**aldB – Aldehyde dehydrogenase B (Lactaldehyde dehydrogenase), Klebsiella pneumoniae**

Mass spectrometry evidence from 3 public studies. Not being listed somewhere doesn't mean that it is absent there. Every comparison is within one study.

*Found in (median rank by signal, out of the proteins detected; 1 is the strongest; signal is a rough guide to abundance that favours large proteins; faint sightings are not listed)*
cultured cells; no. 360 of 1700 (3 studies, 350 to 890)

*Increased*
resistant vs sensitive strain, both grown with 5.8 µmol/L PaDBS1R1, in PaDBS1R1-resistant Klebsiella pneumoniae grown in LB medium vs PaDBS1R1-sensitive Klebsiella pneumoniae grown in LB medium: 8.5× (n=3)

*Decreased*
PaDBS1R1 (5.8 µmol/L) vs untreated, in sensitive strain, in PaDBS1R1-sensitive Klebsiella pneumoniae grown in LB medium: 2.4× (n=3)